## me1 (Malic enzyme) in Xenopus tropicalis

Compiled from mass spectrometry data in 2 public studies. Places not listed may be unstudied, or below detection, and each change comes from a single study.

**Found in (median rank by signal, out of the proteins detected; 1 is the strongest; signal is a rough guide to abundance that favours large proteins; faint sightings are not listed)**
* toe tip with claw: no. 800 of 2100 (1 study)
* toe tip: no. 1000 of 2300 (1 study)
* back skin: no. 1300 of 2100 (1 study)

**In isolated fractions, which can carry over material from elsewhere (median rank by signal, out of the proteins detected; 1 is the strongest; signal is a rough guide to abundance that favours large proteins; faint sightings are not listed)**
* skin, stratum corneum: no. 150 of 1200 (1 study)

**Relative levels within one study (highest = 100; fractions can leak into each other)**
* toe tip with claw 100, toe tip 53, back skin 24

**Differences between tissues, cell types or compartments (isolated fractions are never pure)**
* clawless outer toe tips vs back skin — Xenopus tropicalis — 2× higher (n=3)
* clawed inner toe tips vs back skin — Xenopus tropicalis — 3.9× higher (n=3)